9930111J21Rik1 – RIKEN cDNA 9930111J21 gene 1 in Mus musculus

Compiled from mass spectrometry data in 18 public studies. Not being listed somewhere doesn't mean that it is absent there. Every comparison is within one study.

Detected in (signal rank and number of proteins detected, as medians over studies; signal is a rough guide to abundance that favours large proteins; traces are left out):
* B cells: #1500 of 7500 (1 study)
* bone marrow inflammatory monocytes: #1800 of 6700 (1 study)
* bone marrow monocytes: #2000 of 4100 (1 study)
* kidney glomerulus: #3000 of 8800 (1 study)
* peritoneal macrophages: #2700 of 6800 (1 study)
* blood myeloid cells: #2800 of 6000 (1 study)
* hepatoma cells: #3400 of 8600 (1 study)
* hepatocytes: #3200 of 7100 (2 studies, 3100 to 3300)
* T cells: #3200 of 6100 (1 study)
* splenic red pulp macrophages: #3400 of 6400 (1 study)
* CD8+ T cells: #3600 of 7100 (4 studies, 1800 to 5300)
* glomeruli: #4500 of 9700 (1 study)

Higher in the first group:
* LPS (10 ng/ml, 24 h) vs untreated, in bone marrow-derived macrophages differentiated in vitro with M-CSF from C57BL/6J mice: 2.4x (n=4)
* CDAHFD vs regular chow, in liver of mice: 1.7x (n=6)
* 4 weeks vs 1 week of age, in spleen of C57BL/6J mice: 2.2x (n=10)

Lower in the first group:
* TLR9 ligand added vs none, in wild-type B cells stimulated with anti-IgM and anti-CD40, in splenic CD23+ B cells from mice, purified and stimulated in vitro: 1.6x (n=4)
* TLR9 ligand added vs none, in Rock1 knockout B cells stimulated with anti-IgM and anti-CD40, in splenic CD23+ B cells from mice, purified and stimulated in vitro: 1.6x (n=4)
* LPS plus dexamethasone vs LPS alone (24 h), in bone marrow-derived macrophages differentiated in vitro with M-CSF from C57BL/6J mice: 1.6x (n=4)